Title: Canis lupus LOC611458 (Uncharacterized protein)

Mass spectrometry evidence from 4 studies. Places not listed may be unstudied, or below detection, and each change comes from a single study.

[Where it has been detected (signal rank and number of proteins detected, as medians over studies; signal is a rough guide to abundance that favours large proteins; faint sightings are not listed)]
blood plasma: no. 7 of 220 (1 study)
cerebrospinal fluid: no. 56 of 1000 (1 study)
endothelial colony-forming cells: no. 3800 of 7200 (1 study)

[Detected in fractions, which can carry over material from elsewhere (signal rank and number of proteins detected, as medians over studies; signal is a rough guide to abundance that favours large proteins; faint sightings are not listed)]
cerebrospinal fluid, SEC fraction 5: no. 14 of 1200 (1 study)
cerebrospinal fluid, SEC fraction 4: no. 19 of 1100 (1 study)
cerebrospinal fluid, depleted of abundant proteins: no. 76 of 1100 (1 study)
cerebrospinal fluid, extracellular vesicles: no. 110 of 1300 (1 study)

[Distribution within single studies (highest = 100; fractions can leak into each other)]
fractions of cerebrospinal fluid: SEC fraction 4 100, SEC fraction 5 93, whole 23, depleted of abundant proteins 21, down to extracellular vesicles 10

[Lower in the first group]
serum of domestic dogs; uncomplicated babesiosis vs healthy: 1.4-fold (n=18)
serum of domestic dogs; complicated babesiosis vs healthy: 1.5-fold (n=14)

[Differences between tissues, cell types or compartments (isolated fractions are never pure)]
pooled cerebrospinal fluid from dogs; SEC fraction 3 (EV-enriched) vs intact CSF: 2.2-fold lower (n=3)
pooled cerebrospinal fluid from dogs; SEC fraction 3 vs SEC fraction 4: 12-fold lower (n=3)
pooled cerebrospinal fluid from dogs; SEC fraction 3 vs SEC fraction 5: 8.8-fold lower (n=3)